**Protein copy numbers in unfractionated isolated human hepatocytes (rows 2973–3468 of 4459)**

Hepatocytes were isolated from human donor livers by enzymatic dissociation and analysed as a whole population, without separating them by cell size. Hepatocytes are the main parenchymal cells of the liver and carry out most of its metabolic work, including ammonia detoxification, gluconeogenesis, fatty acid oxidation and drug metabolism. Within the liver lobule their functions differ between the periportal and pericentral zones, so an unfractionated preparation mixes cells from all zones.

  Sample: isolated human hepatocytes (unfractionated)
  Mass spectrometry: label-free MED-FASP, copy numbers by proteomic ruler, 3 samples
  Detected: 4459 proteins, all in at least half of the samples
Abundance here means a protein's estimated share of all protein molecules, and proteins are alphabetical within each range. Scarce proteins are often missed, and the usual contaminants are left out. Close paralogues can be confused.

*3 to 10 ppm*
gene_name	accession	name
AAAS	Q9NRG9	Aladin
AARSD1	Q9BTE6	Alanyl-tRNA editing protein Aarsd1
ABCB4	P21439	Phosphatidylcholine translocator ABCB4
ABCC3	O15438	ATP-binding cassette sub-family C member 3
ABCD4	O14678	Lysosomal cobalamin transporter ABCD4
ABCF3	Q9NUQ8	ATP-binding cassette sub-family F member 3
ABHD2	P08910	Monoacylglycerol lipase ABHD2
ABHD3	Q8WU67	Phospholipase ABHD3
ABHD5	Q8WTS1	1-acylglycerol-3-phosphate O-acyltransferase ABHD5
ABI1	Q8IZP0	Abl interactor 1
ABLIM1	O14639	Actin-binding LIM protein 1
ABLIM3	O94929	Actin-binding LIM protein 3
ACIN1	Q9UKV3	Apoptotic chromatin condensation inducer in the nucleus
ACP6	Q9NPH0	Lysophosphatidic acid phosphatase type 6
ACTR10	Q9NZ32	Actin-related protein 10
ADAM10	O14672	Disintegrin and metalloproteinase domain-containing protein 10
ADCK5	Q3MIX3	Uncharacterized aarF domain-containing protein kinase 5
ADD1	P35611	Alpha-adducin
ADD3	Q9UEY8	Gamma-adducin
AFM	P43652	Afamin
AGFG1	P52594	Arf-GAP domain and FG repeat-containing protein 1
AGO1	Q9UL18	Protein argonaute-1
AIFM2	Q9BRQ8	Ferroptosis suppressor protein 1
ALG12	Q9BV10	Dol-P-Man:Man(7)GlcNAc(2)-PP-Dol alpha-1,6-mannosyltransferase
ALG14	Q96F25	UDP-N-acetylglucosamine transferase subunit ALG14
ALG3	Q92685	Dol-P-Man:Man(5)GlcNAc(2)-PP-Dol alpha-1,3-mannosyltransferase
ALG8	Q9BVK2	Dolichyl pyrophosphate Glc1Man9GlcNAc2 alpha-1,3-glucosyltransferase
AMFR	Q9UKV5	E3 ubiquitin-protein ligase AMFR
ANO1	Q5XXA6	Anoctamin-1
AP3D1	O14617	AP-3 complex subunit delta-1
APIP	Q96GX9	Methylthioribulose-1-phosphate dehydratase
APOL3	O95236	Apolipoprotein L3
ARFGAP3	Q9NP61	ADP-ribosylation factor GTPase-activating protein 3
ARFGEF2	Q9Y6D5	Brefeldin A-inhibited guanine nucleotide-exchange protein 2
ARHGAP35	Q9NRY4	Rho GTPase-activating protein 35
ARL6IP4	Q66PJ3	ADP-ribosylation factor-like protein 6-interacting protein 4
ASB9	Q96DX5	Ankyrin repeat and SOCS box protein 9
ATE1	O95260	Arginyl-tRNA--protein transferase 1
ATG7	O95352	Ubiquitin-like modifier-activating enzyme ATG7
ATL2	Q8NHH9	Atlastin-2
ATP11C	Q8NB49	Phospholipid-transporting ATPase IG
ATP13A1	Q9HD20	Endoplasmic reticulum transmembrane helix translocase
ATP2B4	P23634	Plasma membrane calcium-transporting ATPase 4
ATP6AP1	Q15904	V-type proton ATPase subunit S1
ATP6V0A1	Q93050	V-type proton ATPase 116 kDa subunit a 1
ATP6V0D1	P61421	V-type proton ATPase subunit d 1
B3GAT3	O94766	Galactosylgalactosylxylosylprotein 3-beta-glucuronosyltransferase 3
BAIAP2	Q9UQB8	BAR/IMD domain-containing adapter protein 2
BASP1	P80723	Brain acid soluble protein 1
BCAS2	O75934	Pre-mRNA-splicing factor SPF27
BCAT2	O15382	Branched-chain-amino-acid aminotransferase, mitochondrial
BLOC1S2	Q6QNY1	Biogenesis of lysosome-related organelles complex 1 subunit 2
BLOC1S3	Q6QNY0	Biogenesis of lysosome-related organelles complex 1 subunit 3
BPNT2	Q9NX62	Golgi-resident adenosine 3',5'-bisphosphate 3'-phosphatase
C2CD5	Q86YS7	C2 domain-containing protein 5
C5	P01031	Complement C5
C8B	P07358	Complement component C8 beta chain
C8G	P07360	Complement component C8 gamma chain
CALCOCO2	Q13137	Calcium-binding and coiled-coil domain-containing protein 2
CALML4	Q96GE6	Calmodulin-like protein 4
CAMK1	Q14012	Calcium/calmodulin-dependent protein kinase type 1
CAP2	P40123	Adenylyl cyclase-associated protein 2
CASP3	P42574	Caspase-3
CAV1	Q03135	Caveolin-1
CAVIN1	Q6NZI2	Caveolae-associated protein 1
CBX5	P45973	Chromobox protein homolog 5
CCAR1	Q8IX12	Cell division cycle and apoptosis regulator protein 1
CCDC127	Q96BQ5	Coiled-coil domain-containing protein 127
CCDC9	Q9Y3X0	Coiled-coil domain-containing protein 9
CCNY	Q8ND76	Cyclin-Y
CD276	Q5ZPR3	CD276 antigen
CDC34	P49427	Ubiquitin-conjugating enzyme E2 R1
CDC37L1	Q7L3B6	Hsp90 co-chaperone Cdc37-like 1
CDKN2AIP	Q9NXV6	CDKN2A-interacting protein
CDNF	Q49AH0	Cerebral dopamine neurotrophic factor
CEP290	O15078	Centrosomal protein of 290 kDa
CETN2	P41208	Centrin-2
CFAP20	Q9Y6A4	Cilia- and flagella-associated protein 20
CFI	P05156	Complement factor I
CHCHD5	Q9BSY4	Coiled-coil-helix-coiled-coil-helix domain-containing protein 5
CHKB	Q9Y259	Choline/ethanolamine kinase
CHMP1A	Q9HD42	Charged multivesicular body protein 1a
CHN2	P52757	Beta-chimaerin
CHPT1	Q8WUD6	Cholinephosphotransferase 1
CIAO2B	Q9Y3D0	Cytosolic iron-sulfur assembly component 2B
CLIP1	P30622	CAP-Gly domain-containing linker protein 1
CNOT3	O75175	CCR4-NOT transcription complex subunit 3
CNOT9	Q92600	CCR4-NOT transcription complex subunit 9
COA5	Q86WW8	Cytochrome c oxidase assembly factor 5
COMMD7	Q86VX2	COMM domain-containing protein 7
COQ10A	Q96MF6	Coenzyme Q-binding protein COQ10 homolog A, mitochondrial
COQ4	Q9Y3A0	Ubiquinone biosynthesis protein COQ4 homolog, mitochondrial
CORO7/PAM16	P57737	Coronin-7
COX11	Q9Y6N1	Cytochrome c oxidase assembly protein COX11, mitochondrial
COX15	Q7KZN9	Heme A synthase COX15
CPSF1	Q10570	Cleavage and polyadenylation specificity factor subunit 1
CPTP	Q5TA50	Ceramide-1-phosphate transfer protein
CRBN	Q96SW2	Protein cereblon
CSNK1A1	P48729	Casein kinase I isoform alpha
CSTF1	Q05048	Cleavage stimulation factor subunit 1
CTDNEP1	O95476	CTD nuclear envelope phosphatase 1
CTPS2	Q9NRF8	CTP synthase 2
CTSS	P25774	Cathepsin S
CUX1	Q13948	Protein CASP
CWC15	Q9P013	Spliceosome-associated protein CWC15 homolog
CXorf38	Q8TB03	Uncharacterized protein CXorf38
CYP1A1	P04798	Cytochrome P450 1A1
DCTN4	Q9UJW0	Dynactin subunit 4
DCTN6	O00399	Dynactin subunit 6
DDX18	Q9NVP1	ATP-dependent RNA helicase DDX18
DDX21	Q9NR30	Nucleolar RNA helicase 2
DDX42	Q86XP3	ATP-dependent RNA helicase DDX42
DGAT2	Q96PD7	Diacylglycerol O-acyltransferase 2
DHRS13	Q6UX07	Dehydrogenase/reductase SDR family member 13
DHX30	Q7L2E3	ATP-dependent RNA helicase DHX30
DIAPH2	O60879	Protein diaphanous homolog 2
DMD	P11532	Dystrophin
DNASE2	O00115	Deoxyribonuclease-2-alpha
DOHH	Q9BU89	Deoxyhypusine hydroxylase
DPY19L1	Q2PZI1	Protein C-mannosyl-transferase DPY19L1
DRAP1	Q14919	Dr1-associated corepressor
DSC2	Q02487	Desmocollin-2
DSG2	Q14126	Desmoglein-2
DYNC1LI2	O43237	Cytoplasmic dynein 1 light intermediate chain 2
EBNA1BP2	Q99848	Probable rRNA-processing protein EBP2
ECSIT	Q9BQ95	Evolutionarily conserved signaling intermediate in Toll pathway, mitochondrial
EGLN1	Q9GZT9	Egl nine homolog 1
EHBP1	Q8NDI1	EH domain-binding protein 1
EIF2AK2	P19525	Interferon-induced, double-stranded RNA-activated protein kinase
ELP3	Q9H9T3	Elongator complex protein 3
EMC2	Q15006	ER membrane protein complex subunit 2
EMC7	Q9NPA0	Endoplasmic reticulum membrane protein complex subunit 7
EMC8	O43402	ER membrane protein complex subunit 8
EMG1	Q92979	Ribosomal RNA small subunit methyltransferase NEP1
EML3	Q32P44	Echinoderm microtubule-associated protein-like 3
ENPEP	Q07075	Glutamyl aminopeptidase
ENTPD8	Q5MY95	Ectonucleoside triphosphate diphosphohydrolase 8
EPDR1	Q9UM22	Mammalian ependymin-related protein 1
EPM2A	O95278	Laforin
EPS15	P42566	Epidermal growth factor receptor substrate 15
EPX	P11678	Eosinophil peroxidase
ERAP2	Q6P179	Endoplasmic reticulum aminopeptidase 2
ERBIN	Q96RT1	Erbin
ERC1	Q8IUD2	ELKS/Rab6-interacting/CAST family member 1
ERI3	O43414	ERI1 exoribonuclease 3
ERMP1	Q7Z2K6	Endoplasmic reticulum metallopeptidase 1
EXOC4	Q96A65	Exocyst complex component 4
EXOSC3	Q9NQT5	Exosome complex component RRP40
FAM114A2	Q9NRY5	Protein FAM114A2
FAM151A	Q8WW52	Protein FAM151A
FAM234A	Q9H0X4	Protein FAM234A
FAM98A	Q8NCA5	Protein FAM98A
FARS2	O95363	Phenylalanine--tRNA ligase, mitochondrial
FAS	P25445	Tumor necrosis factor receptor superfamily member 6
FBXL8	Q96CD0	F-box/LRR-repeat protein 8
FBXO2	Q9UK22	F-box only protein 2
FBXO22	Q8NEZ5	F-box only protein 22
FBXO38	Q6PIJ6	F-box only protein 38
FBXO6	Q9NRD1	F-box only protein 6
FGD4	Q96M96	FYVE, RhoGEF and PH domain-containing protein 4
FIBP	O43427	Acidic fibroblast growth factor intracellular-binding protein
FKBP15	Q5T1M5	FK506-binding protein 15
FUCA2	Q9BTY2	Plasma alpha-L-fucosidase
FUNDC1	Q8IVP5	FUN14 domain-containing protein 1
FXR1	P51114	RNA-binding protein FXR1
FYCO1	Q9BQS8	FYVE and coiled-coil domain-containing protein 1
G6PC1	P35575	Glucose-6-phosphatase catalytic subunit 1
GAK	O14976	Cyclin-G-associated kinase
GBF1	Q92538	Golgi-specific brefeldin A-resistance guanine nucleotide exchange factor 1
GCA	P28676	Grancalcin
GET4	Q7L5D6	Golgi to ER traffic protein 4 homolog
GLA	P06280	Alpha-galactosidase A
GLYR1	Q49A26	Cytokine-like nuclear factor N-PAC
GNAI1	P63096	Guanine nucleotide-binding protein G(i) subunit alpha-1
GNL1	P36915	Guanine nucleotide-binding protein-like 1
GOLM2	Q6P4E1	Protein GOLM2
GOLPH3	Q9H4A6	Golgi phosphoprotein 3
GRB14	Q14449	Growth factor receptor-bound protein 14
GRSF1	Q12849	G-rich sequence factor 1
H2AX/H2AC1	P16104	Histone H2AX
H7C417	H7C417	CRAL-TRIO domain-containing protein
HARS2	P49590	Histidine--tRNA ligase, mitochondrial
HDAC1	Q13547	Histone deacetylase 1
HECTD1	Q9ULT8	E3 ubiquitin-protein ligase HECTD1
HECTD3	Q5T447	E3 ubiquitin-protein ligase HECTD3
HERC4	Q5GLZ8	Probable E3 ubiquitin-protein ligase HERC4
HGS	O14964	Hepatocyte growth factor-regulated tyrosine kinase substrate
HLA-DRB1	P01911	HLA class II histocompatibility antigen, DRB1 beta chain
HOOK1	Q9UJC3	Protein Hook homolog 1
HPR	P00739	Haptoglobin-related protein
ICAM1	P05362	Intercellular adhesion molecule 1
IFIT1	P09914	Antiviral innate immune response effector IFIT1
IGFBP1	P08833	Insulin-like growth factor-binding protein 1
IGHG2	P01859	Immunoglobulin heavy constant gamma 2
IMPA1	P29218	Inositol monophosphatase 1
INPP1	P49441	Inositol polyphosphate 1-phosphatase
INPP5K	Q9BT40	Inositol polyphosphate 5-phosphatase K
INS-IGF2/INS	F8WCM5	Insulin, isoform 2
INTS6	Q9UL03	Integrator complex subunit 6
IQGAP1	P46940	Ras GTPase-activating-like protein IQGAP1
IQSEC1	Q6DN90	IQ motif and SEC7 domain-containing protein 1
ISCA1	Q9BUE6	Iron-sulfur cluster assembly 1 homolog, mitochondrial
ITGA5	P08648	Integrin alpha-5
KIAA1217	Q5T5P2	Sickle tail protein homolog
KIAA2013	Q8IYS2	Uncharacterized protein KIAA2013
KIF13B	Q9NQT8	Kinesin-like protein KIF13B
KPNA4	O00629	Importin subunit alpha-3
LARP1	Q6PKG0	La-related protein 1
LARS2	Q15031	Leucine--tRNA ligase, mitochondrial
LMF1	Q96S06	Lipase maturation factor 1
LPA	P08519	Apolipoprotein(a)
LRBA	P50851	Lipopolysaccharide-responsive and beige-like anchor protein
LRG1	P02750	Leucine-rich alpha-2-glycoprotein
LTF	P02788	Lactotransferrin
LZTFL1	Q9NQ48	Leucine zipper transcription factor-like protein 1
MACF1	Q9UPN3	Microtubule-actin cross-linking factor 1, isoforms 1/2/3/4/5
MAN2B2	Q9Y2E5	Epididymis-specific alpha-mannosidase
MAP1S	Q66K74	Microtubule-associated protein 1S
MAP2K4	P45985	Dual specificity mitogen-activated protein kinase kinase 4
MCRIP2	Q9BUT9	MAPK regulated corepressor interacting protein 2
ME1	P48163	NADP-dependent malic enzyme
MFN1	Q8IWA4	Mitofusin-1
MGAT2	Q10469	Alpha-1,6-mannosyl-glycoprotein 2-beta-N-acetylglucosaminyltransferase
MINDY1	Q8N5J2	Ubiquitin carboxyl-terminal hydrolase MINDY-1
MIOS	Q9NXC5	GATOR2 complex protein MIOS
MISP3	Q96FF7	Uncharacterized protein MISP3
MLF2	Q15773	Myeloid leukemia factor 2
MLX	Q9UH92	Max-like protein X
MLXIPL	Q9NP71	Carbohydrate-responsive element-binding protein
MMS19	Q96T76	MMS19 nucleotide excision repair protein homolog
MOCOS	Q96EN8	Molybdenum cofactor sulfurase
MON2	Q7Z3U7	Protein MON2 homolog
MPV17	P39210	Mitochondrial inner membrane protein Mpv17
MRM3	Q9HC36	rRNA methyltransferase 3, mitochondrial
MRPL10	Q7Z7H8	Large ribosomal subunit protein uL10m
MRPL18	Q9H0U6	Large ribosomal subunit protein uL18m
MRPL2	Q5T653	Large ribosomal subunit protein uL2m
MRPL24	Q96A35	Large ribosomal subunit protein uL24m
MRPL28	Q13084	Large ribosomal subunit protein bL28m
MRPL3	P09001	Large ribosomal subunit protein uL3m
MRPL33	O75394	Large ribosomal subunit protein bL33m
MRPL4	Q9BYD3	Large ribosomal subunit protein uL4m
MRPL55	Q7Z7F7	Large ribosomal subunit protein mL55
MRPL58	Q14197	Large ribosomal subunit protein mL62
MRPS11	P82912	Small ribosomal subunit protein uS11m
MRPS12	O15235	Small ribosomal subunit protein uS12m
MRPS17	Q9Y2R5	Small ribosomal subunit protein uS17m
MRPS18A	Q9NVS2	Large ribosomal subunit protein mL66
MRPS30	Q9NP92	Large ribosomal subunit protein mL65
MRPS31	Q92665	Small ribosomal subunit protein mS31
MRPS35	P82673	Small ribosomal subunit protein mS35
MRPS5	P82675	Small ribosomal subunit protein uS5m
MRPS9	P82933	Small ribosomal subunit protein uS9m
MSH2	P43246	DNA mismatch repair protein Msh2
MST1/MST1L	P26927	Hepatocyte growth factor-like protein
MTA2	O94776	Metastasis-associated protein MTA2
MTM1	Q13496	Myotubularin
MTSS1	O43312	Protein MTSS 1
MXRA7	P84157	Matrix-remodeling-associated protein 7
MYCBP	Q99417	c-Myc-binding protein
NAA15	Q9BXJ9	N-alpha-acetyltransferase 15, NatA auxiliary subunit
NAT1	P18440	Arylamine N-acetyltransferase 1
NAT2	P11245	Arylamine N-acetyltransferase 2
NCBP1	Q09161	Nuclear cap-binding protein subunit 1
NCKAP1	Q9Y2A7	Nck-associated protein 1
NCSTN	Q92542	Nicastrin
NDUFAF1	Q9Y375	Complex I intermediate-associated protein 30, mitochondrial
NEK9	Q8TD19	Serine/threonine-protein kinase Nek9
NEU1	Q99519	Sialidase-1
NHLRC3	Q5JS37	NHL repeat-containing protein 3
NMI	Q13287	N-myc-interactor
NMNAT1	Q9HAN9	Nicotinamide/nicotinic acid mononucleotide adenylyltransferase 1
NOLC1	Q14978	Nucleolar and coiled-body phosphoprotein 1
NPEPL1	Q8NDH3	Probable aminopeptidase NPEPL1
NRBP2	Q9NSY0	Nuclear receptor-binding protein 2
NRM	Q8IXM6	Nurim
NUBP1	P53384	Cytosolic Fe-S cluster assembly factor NUBP1
NUDT2	P50583	Bis(5'-nucleosyl)-tetraphosphatase [asymmetrical]
NUP155	O75694	Nuclear pore complex protein Nup155
NUP205	Q92621	Nuclear pore complex protein Nup205
NUP214	P35658	Nuclear pore complex protein Nup214
NUP50	Q9UKX7	Nuclear pore complex protein Nup50
NUP88	Q99567	Nuclear pore complex protein Nup88
OGA	O60502	Protein O-GlcNAcase
OMA1	Q96E52	Metalloendopeptidase OMA1, mitochondrial
OPTN	Q96CV9	Optineurin
OSGEPL1	Q9H4B0	tRNA N6-adenosine threonylcarbamoyltransferase, mitochondrial
OVCA2	Q8WZ82	Esterase OVCA2
P3H1	Q32P28	Prolyl 3-hydroxylase 1
PAAF1	Q9BRP4	Proteasomal ATPase-associated factor 1
PANK4	Q9NVE7	4'-phosphopantetheine phosphatase
PAPSS1	O43252	Bifunctional 3'-phosphoadenosine 5'-phosphosulfate synthase 1
PARL	Q9H300	Presenilin-associated rhomboid-like protein, mitochondrial
PARP10	Q53GL7	Protein mono-ADP-ribosyltransferase PARP10
PAWR	Q96IZ0	PRKC apoptosis WT1 regulator protein
PDK4	Q16654	[Pyruvate dehydrogenase (acetyl-transferring)] kinase isozyme 4, mitochondrial
PDSS2	Q86YH6	All trans-polyprenyl-diphosphate synthase PDSS2
PEA15	Q15121	Astrocytic phosphoprotein PEA-15
PELP1	Q8IZL8	Proline-, glutamic acid- and leucine-rich protein 1
PES1	O00541	Pescadillo homolog
PEX10	O60683	Peroxisome biogenesis factor 10
PEX12	O00623	Peroxisome assembly protein 12
PEX13	Q92968	Peroxisomal membrane protein PEX13
PGGT1B	P53609	Geranylgeranyl transferase type-1 subunit beta
PGLYRP2	Q96PD5	N-acetylmuramoyl-L-alanine amidase
PHACTR4	Q8IZ21	Phosphatase and actin regulator 4
PIP4K2C	Q8TBX8	Phosphatidylinositol 5-phosphate 4-kinase type-2 gamma
PLEKHA6	Q9Y2H5	Pleckstrin homology domain-containing family A member 6
PLEKHA7	Q6IQ23	Pleckstrin homology domain-containing family A member 7
PLOD3	O60568	Multifunctional procollagen lysine hydroxylase and glycosyltransferase LH3
PLXNB2	O15031	Plexin-B2
POLG	P54098	DNA polymerase subunit gamma-1
POLR2G	P62487	DNA-directed RNA polymerase II subunit RPB7
PPFIBP1	Q86W92	Liprin-beta-1
PPIH	O43447	Peptidyl-prolyl cis-trans isomerase H
PPIL1	Q9Y3C6	Peptidyl-prolyl cis-trans isomerase-like 1
PPP1CC	P36873	Serine/threonine-protein phosphatase PP1-gamma catalytic subunit
PPP1R2/PPP1R2B	P41236	Protein phosphatase inhibitor 2
PPP1R8	Q12972	Nuclear inhibitor of protein phosphatase 1
PPP2R1B	P30154	Serine/threonine-protein phosphatase 2A 65 kDa regulatory subunit A beta isoform
PPP2R5A	Q15172	Serine/threonine-protein phosphatase 2A 56 kDa regulatory subunit alpha isoform
PPP2R5E	Q16537	Serine/threonine-protein phosphatase 2A 56 kDa regulatory subunit epsilon isoform
PPP4C	P60510	Serine/threonine-protein phosphatase 4 catalytic subunit
PPP4R2	Q9NY27	Serine/threonine-protein phosphatase 4 regulatory subunit 2
PRCP	P42785	Lysosomal Pro-X carboxypeptidase
PRG2	P13727	Bone marrow proteoglycan
PRORP	O15091	Mitochondrial ribonuclease P catalytic subunit
PRPF4	O43172	U4/U6 small nuclear ribonucleoprotein Prp4
PRPF40A	O75400	Pre-mRNA-processing factor 40 homolog A
PRPF6	O94906	Pre-mRNA-processing factor 6
PSMG1	O95456	Proteasome assembly chaperone 1
PSMG2	Q969U7	Proteasome assembly chaperone 2
PTBP3	O95758	Polypyrimidine tract-binding protein 3
PTCD3	Q96EY7	Small ribosomal subunit protein mS39
PYCR2	Q96C36	Pyrroline-5-carboxylate reductase 2
QTRT1	Q9BXR0	Queuine tRNA-ribosyltransferase catalytic subunit 1
RAB3GAP2	Q9H2M9	Rab3 GTPase-activating protein non-catalytic subunit
RAB43	Q86YS6	Ras-related protein Rab-43
RABAC1	Q9UI14	Prenylated Rab acceptor protein 1
RABEP1	Q15276	Rab GTPase-binding effector protein 1
RABEPK	Q7Z6M1	Rab9 effector protein with kelch motifs
RABGGTB	P53611	Geranylgeranyl transferase type-2 subunit beta
RAE1	P78406	mRNA export factor RAE1
RAI14	Q9P0K7	Ankycorbin
RAP2B	P61225	Ras-related protein Rap-2b
RBL1	P28749	Retinoblastoma-like protein 1
RBM25	P49756	RNA-binding protein 25
RBM42	Q9BTD8	RNA-binding protein 42
RCC1L	Q96I51	RCC1-like G exchanging factor-like protein
RECQL	P46063	ATP-dependent DNA helicase Q1
REEP3	Q6NUK4	Receptor expression-enhancing protein 3
REPS1	Q96D71	RalBP1-associated Eps domain-containing protein 1
RETREG2	Q8NC44	Reticulophagy regulator 2
RFT1	Q96AA3	Man(5)GlcNAc(2)-PP-dolichol translocation protein RFT1
RFTN1	Q14699	Raftlin
RHOT1	Q8IXI2	Mitochondrial Rho GTPase 1
RIC8A	Q9NPQ8	Chaperone Ric-8A
RNASET2	O00584	Ribonuclease T2
RNF114	Q9Y508	E3 ubiquitin-protein ligase RNF114
RNF14	Q9UBS8	E3 ubiquitin-protein ligase RNF14
RPE	Q96AT9	Ribulose-phosphate 3-epimerase
RPP25L	Q8N5L8	Ribonuclease P protein subunit p25-like protein
RPUSD3	Q6P087	Mitochondrial mRNA pseudouridine synthase RPUSD3
RRAGA/RRAGB	Q7L523	Ras-related GTP-binding protein A
RRAGC/RRAGD	Q9HB90	Ras-related GTP-binding protein C
RRP1	P56182	Ribosomal RNA processing protein 1 homolog A
RRP8	O43159	Ribosomal RNA-processing protein 8
RRS1	Q15050	Ribosome biogenesis regulatory protein homolog
S100A4	P26447	Protein S100-A4
SAMHD1	Q9Y3Z3	Deoxynucleoside triphosphate triphosphohydrolase SAMHD1
SART3	Q15020	Spliceosome associated factor 3, U4/U6 recycling protein
SCAMP1	O15126	Secretory carrier-associated membrane protein 1
SCAMP3	O14828	Secretory carrier-associated membrane protein 3
SCPEP1	Q9HB40	Retinoid-inducible serine carboxypeptidase
SCRN3	Q0VDG4	Secernin-3
SDC2	P34741	Syndecan-2
SEC16A	O15027	Protein transport protein Sec16A
SERINC1	Q9NRX5	Serine incorporator 1
SERPINA4	P29622	Kallistatin
SERPINA5	P05154	Plasma serine protease inhibitor
SETD3	Q86TU7	Actin-histidine N-methyltransferase
SETD7	Q8WTS6	Histone-lysine N-methyltransferase SETD7
SF3A2	Q15428	Splicing factor 3A subunit 2
SFXN3	Q9BWM7	Sideroflexin-3
SGPP1	Q9BX95	Sphingosine-1-phosphate phosphatase 1
SGTA	O43765	Small glutamine-rich tetratricopeptide repeat-containing protein alpha
SH3GL1	Q99961	Endophilin-A2
SIL1	Q9H173	Nucleotide exchange factor SIL1
SIRT2	Q8IXJ6	NAD-dependent protein deacetylase sirtuin-2
SKIC3	Q6PGP7	Superkiller complex protein 3
SLC19A3	Q9BZV2	Thiamine transporter 2
SLC22A3	O75751	Solute carrier family 22 member 3
SLC25A17	O43808	Peroxisomal membrane protein PMP34
SLC27A4	Q6P1M0	Long-chain fatty acid transport protein 4
SLC2A8	Q9NY64	Solute carrier family 2, facilitated glucose transporter member 8
SLC2A9	Q9NRM0	Solute carrier family 2, facilitated glucose transporter member 9
SLC30A10	Q6XR72	Calcium/manganese antiporter SLC30A10
SLC31A1	O15431	High affinity copper uptake protein 1
SLC33A1	O00400	Acetyl-coenzyme A transporter 1
SLC35B2	Q8TB61	Adenosine 3'-phospho 5'-phosphosulfate transporter 1
SLC35E1	Q96K37	Solute carrier family 35 member E1
SLC41A3	Q96GZ6	Solute carrier family 41 member 3
SLC6A12	P48065	Sodium- and chloride-dependent betaine transporter
SLC7A2	P52569	Cationic amino acid transporter 2
SMAD4	Q13485	Mothers against decapentaplegic homolog 4
SMU1	Q2TAY7	WD40 repeat-containing protein SMU1
SNAPIN	O95295	SNARE-associated protein Snapin
SNW1	Q13573	SNW domain-containing protein 1
SNX17	Q15036	Sorting nexin-17
SNX4	O95219	Sorting nexin-4
SNX6	Q9UNH7	Sorting nexin-6
SPATA20	Q8TB22	Spermatogenesis-associated protein 20
SPP2	Q13103	Secreted phosphoprotein 24
SQSTM1	Q13501	Sequestosome-1
SRD5A1	P18405	3-oxo-5-alpha-steroid 4-dehydrogenase 1
SRSF4	Q08170	Serine/arginine-rich splicing factor 4
SSH3	Q8TE77	Protein phosphatase Slingshot homolog 3
ST3GAL6	Q9Y274	Type 2 lactosamine alpha-2,3-sialyltransferase
STAM	Q92783	Signal transducing adapter molecule 1
STAM2	O75886	Signal transducing adapter molecule 2
STAT2	P52630	Signal transducer and activator of transcription 2
STAT6	P42226	Signal transducer and activator of transcription 6
STRN3	Q13033	Striatin-3
STS	P08842	Steryl-sulfatase
STX17	P56962	Syntaxin-17
STX4	Q12846	Syntaxin-4
STXBP2	Q15833	Syntaxin-binding protein 2
STXBP3	O00186	Syntaxin-binding protein 3
SUN2	Q9UH99	SUN domain-containing protein 2
SUPT16H	Q9Y5B9	FACT complex subunit SPT16
SUPT6H	Q7KZ85	Transcription elongation factor SPT6
SUPV3L1	Q8IYB8	ATP-dependent RNA helicase SUPV3L1, mitochondrial
SYNPO	Q8N3V7	Synaptopodin
TAB1	Q15750	TGF-beta-activated kinase 1 and MAP3K7-binding protein 1
TBC1D10A	Q9BXI6	TBC1 domain family member 10A
TBC1D15	Q8TC07	TBC1 domain family member 15
TFB1M	Q8WVM0	Dimethyladenosine transferase 1, mitochondrial
TFB2M	Q9H5Q4	Dimethyladenosine transferase 2, mitochondrial
THG1L	Q9NWX6	Probable tRNA(His) guanylyltransferase
TIPRL	O75663	TIP41-like protein
TJP1	Q07157	Tight junction protein 1
TJP3	O95049	Tight junction protein ZO-3
TM9SF1	O15321	Transmembrane 9 superfamily member 1
TM9SF4	Q92544	Transmembrane 9 superfamily member 4
TMEM106B	Q9NUM4	Transmembrane protein 106B
TMEM160	Q9NX00	Transmembrane protein 160
TMEM179B	Q7Z7N9	Transmembrane protein 179B
TMEM19	Q96HH6	Transmembrane protein 19
TMEM41B	Q5BJD5	Transmembrane protein 41B
TMOD1	P28289	Tropomodulin-1
TNS1	Q9HBL0	Tensin-1
TNS2	Q63HR2	Tensin-2
TOM1L1	O75674	TOM1-like protein 1
TOR1B	O14657	Torsin-1B
TOR2A	Q5JU69	Torsin-2A
TRA2A	Q13595	Transformer-2 protein homolog alpha
TRAPPC12	Q8WVT3	Trafficking protein particle complex subunit 12
TRIM21	P19474	E3 ubiquitin-protein ligase TRIM21
TRIM23	P36406	E3 ubiquitin-protein ligase TRIM23
TRIP6	Q15654	Thyroid receptor-interacting protein 6
TSG101	Q99816	Tumor susceptibility gene 101 protein
U2SURP	O15042	U2 snRNP-associated SURP motif-containing protein
UBA3	Q8TBC4	NEDD8-activating enzyme E1 catalytic subunit
UBA7	P41226	Ubiquitin-like modifier-activating enzyme 7
UBE3A	Q05086	Ubiquitin-protein ligase E3A
UBR4	Q5T4S7	E3 ubiquitin-protein ligase UBR4
UBTF	P17480	Nucleolar transcription factor 1
UBXN6	Q9BZV1	UBX domain-containing protein 6
UNC45A	Q9H3U1	Protein unc-45 homolog A
UPF2	Q9HAU5	Regulator of nonsense transcripts 2
UQCC1	Q9NVA1	Ubiquinol-cytochrome c reductase complex assembly factor 1
USE1	Q9NZ43	Vesicle transport protein USE1
USP15	Q9Y4E8	Ubiquitin carboxyl-terminal hydrolase 15
VAMP7	P51809	Vesicle-associated membrane protein 7
VARS2	Q5ST30	Valine--tRNA ligase, mitochondrial
VNN1	O95497	Pantetheinase
VPS28	Q9UK41	Vacuolar protein sorting-associated protein 28 homolog
WARS2	Q9UGM6	Tryptophan--tRNA ligase, mitochondrial
WASHC4	Q2M389	WASH complex subunit 4
WASHC5	Q12768	WASH complex subunit 5
WASL	O00401	Actin nucleation-promoting factor WASL
WBP11	Q9Y2W2	WW domain-binding protein 11
WDR11	Q9BZH6	WD repeat-containing protein 11
WDR13	Q9H1Z4	WD repeat-containing protein 13
WDR18	Q9BV38	WD repeat-containing protein 18
WDR91	A4D1P6	WD repeat-containing protein 91
XPOT	O43592	Exportin-T
YBX3	P16989	Y-box-binding protein 3
YES1/FYN	P07947	Tyrosine-protein kinase Yes
YIPF4	Q9BSR8	Protein YIPF4
YIPF5	Q969M3	Protein YIPF5
YY1/YY2	P25490	Transcriptional repressor protein YY1
ZFPL1	O95159	Zinc finger protein-like 1
ZNF326	Q5BKZ1	DBIRD complex subunit ZNF326
ZNRF2	Q8NHG8	E3 ubiquitin-protein ligase ZNRF2
ZRANB2	O95218	Zinc finger Ran-binding domain-containing protein 2